== Homo sapiens Ankyrin repeat and SOCS box protein 1 (ASB1) ==

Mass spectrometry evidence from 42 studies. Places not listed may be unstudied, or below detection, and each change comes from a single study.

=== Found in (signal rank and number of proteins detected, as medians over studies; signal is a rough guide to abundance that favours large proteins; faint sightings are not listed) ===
skeletal muscle fibers — rank 2100 of 3200 (1 study)
mesenchymal stem cells — rank 3800 of 6800 (1 study)
LNCaP cells — rank 4400 of 8800 (1 study)
MDA-MB-231 cells — rank 4300 of 7600 (2 studies, 3700 to 4800)
Hs 578T cells — rank 3600 of 5500 (1 study)
PC-3 cells — rank 4600 of 9000 (1 study)
U-87 MG cells — rank 4500 of 7900 (2 studies, 3700 to 5300)
THP-1 cells — rank 3900 of 5900 (1 study)
1321N1 cells — rank 5500 of 11000 (1 study)
AML cells — rank 4400 of 6600 (1 study)
IMR-90 cells — rank 4700 of 7500 (1 study)
cultured cancer cells — rank 5000 of 8300 (1 study)
T24 cells — rank 4900 of 7700 (2 studies, 3300 to 6500)
Huh7 cells — rank 5300 of 9000 (2 studies, 3300 to 7300)
SW1990 cells — rank 4700 of 7000 (1 study)
U2OS cells — rank 4900 of 7500 (2 studies, 4700 to 5100)
renal proximal tubular epithelial cells — rank 4900 of 7500 (1 study)
renal proximal tubular epithelial cells (Homo sapiens with BK polyomavirus) — rank 4900 of 7500 (1 study)
prefrontal cortex — rank 5400 of 8500 (1 study)
cholangiocytes — rank 5100 of 7500 (1 study)
MDA-MB-468 cells — rank 6200 of 11000 (1 study)
PANC-1 cells — rank 5300 of 7800 (3 studies, 3700 to 5600)
kidney tubular epithelial cells — rank 5700 of 9200 (1 study)
HT-1080 cells — rank 5900 of 8900 (1 study)
HAP1 cells — rank 5900 of 9000 (2 studies, 5600 to 6200)
Jurkat cells — rank 5900 of 8800 (2 studies, 5700 to 6100)
lymphoma cell lines — rank 6200 of 9100 (1 study)
SK-MEL-28 cells — rank 6900 of 11000 (1 study)

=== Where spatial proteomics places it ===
cytosol, including cytoskeleton — HCC827 cells, NCI-H322 cells
cytosol — NCI-H2009 cells

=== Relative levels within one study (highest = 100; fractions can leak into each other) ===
A3 cells 100, KARPAS-45 cells 90, Jurkat cells 89, KOPN-8 cells 78, down to ALL-PO cells 33

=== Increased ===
MLN4924 (2 µM, 24 h) vs DMSO — human HEK293T cells — 2.5× (n=3)
compound T (48 h) vs DMSO — human PC3 cells — 1.7× (n=3)
10 µM TBBPA vs DMSO (8 days) — in vitro differentiated human SGBS adipocytes — 3.9× (n=4)
10 µM TCBPA vs DMSO (8 days) — in vitro differentiated human SGBS adipocytes — 2× (n=4)

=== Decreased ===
DMAG-17 (3 days) vs untreated — proliferative early-passage human IMR90 lung fibroblasts — 1.8× (n=3)
iPSC 201B7 vs parental dermal fibroblasts — human induced pluripotent stem cells 201B7 vs human dermal fibroblasts HDF1388 in culture — 2.6× (n=3)
day 3 of neuronal differentiation vs undifferentiated iPSCs — human KOLF2.1J iPSCs differentiated into neurons in culture — 1.7× (n=5)
day 10 of neuronal differentiation vs undifferentiated iPSCs — human KOLF2.1J iPSCs differentiated into neurons in culture — 2× (n=5)
day 28 of neuronal differentiation vs undifferentiated iPSCs — human KOLF2.1J iPSCs differentiated into neurons in culture — 1.7× (n=5)
co-culture with neural progenitor cells vs spheroids alone — human MCF-7 breast cancer cells FACS-sorted from 3D spheroids — 1.4× (n=4)
RMC-7977 (168 h) vs DMSO — human PANC-1 pancreatic cancer cells — 1.5× (n=3)
5 uM brequinar (24 h) vs DMSO — human PaTu-8988T pancreatic cancer cells — 1.7× (n=3)
temozolomide for 6 days vs untreated — human U251 glioblastoma cells under continuous temozolomide treatment — 1.9× (n=5)

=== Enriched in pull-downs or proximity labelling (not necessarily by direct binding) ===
3xFLAG-AMBRA1 pull-down vs 3xFLAG alone, both with pevonedistat — anti-FLAG pull-downs from human BT-12 atypical teratoid rhabdoid tumor cells — quantified only in BT12 AMBRA1 inhibitor (n=5)
3xFLAG-AMBRA1 pull-down vs 3xFLAG alone, both with pevonedistat — anti-FLAG pull-downs from human BT-16 atypical teratoid rhabdoid tumor cells — quantified only in BT16 AMBRA1 inhibitor (n=5)
3xFLAG-AMBRA1 pull-down vs 3xFLAG alone, both with pevonedistat — anti-FLAG pull-downs from human CHLA-06 atypical teratoid rhabdoid tumor cells — quantified only in CHLA06 AMBRA1 inhibitor (n=5)
3xFLAG-AMBRA1 pull-down vs 3xFLAG alone, both with pevonedistat — anti-FLAG pull-downs from human CHLA-266 atypical teratoid rhabdoid tumor cells — quantified only in CHLA266 AMBRA1 inhibitor (n=5)
FLAG-STREP-Elongin-C/MYC-Elongin-B pull-down vs FLAG-STREP empty vector pull-down — anti-FLAG/STREP affinity purifications from human HEK293T cells — quantified only in Elongin-C bait (n=3)

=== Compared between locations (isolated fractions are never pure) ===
nucleus vs cytosol, resting cells — Homo sapiens CD4+ T cells — 2.8× lower (n=3)
membrane/organelle fraction vs cytosol, resting cells — Homo sapiens CD4+ T cells — 1.7× lower (n=3)

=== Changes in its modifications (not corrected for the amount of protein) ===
S15 phosphorylation (Q9Y576): okadaic acid vs untreated — human retinal pigment epithelial cells — 2.2× higher (n=3)